# LOC100784396 – PB1 domain-containing protein, Glycine max

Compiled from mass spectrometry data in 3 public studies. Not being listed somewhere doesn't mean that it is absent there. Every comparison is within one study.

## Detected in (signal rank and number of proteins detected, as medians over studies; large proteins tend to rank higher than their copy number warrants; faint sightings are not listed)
* leaf — rank 2400 of 7200 (1 study)
* radicle — rank 2000 of 3100 (1 study)

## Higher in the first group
* flooding (2 days) vs non-flooded, in wild type, in roots including hypocotyl of 4-day-old soybean seedlings, cultivar Enrei: 2.6-fold (n=3)
* flooding (2 days) vs non-flooded, in mutant line, in roots including hypocotyl of 4-day-old soybean seedlings, flooding-tolerant mutant line: 3.5-fold (n=3)